SKS2 (Monocopper oxidase-like protein SKS2), Arabidopsis thaliana

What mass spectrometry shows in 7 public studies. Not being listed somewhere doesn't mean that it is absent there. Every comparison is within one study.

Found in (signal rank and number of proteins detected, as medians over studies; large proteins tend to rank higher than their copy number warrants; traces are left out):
• cultured cells: #630 of 3500 (1 study)
• cell suspension culture: #1100 of 4800 (1 study)
• mature pollen: #1900 of 3700 (1 study)
• seed: #2800 of 7800 (1 study)

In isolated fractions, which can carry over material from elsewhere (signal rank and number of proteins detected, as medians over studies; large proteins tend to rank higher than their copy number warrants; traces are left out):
• cultured cells, clathrin-coated vesicles: #88 of 3400 (1 study)
• cell suspension culture, soluble fraction: #1300 of 6000 (1 study)

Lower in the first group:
• imbibed (48 h) vs after-ripened seeds, monosomal fraction, in seeds of Arabidopsis thaliana accession Cvi-0: 2.1x (n=3)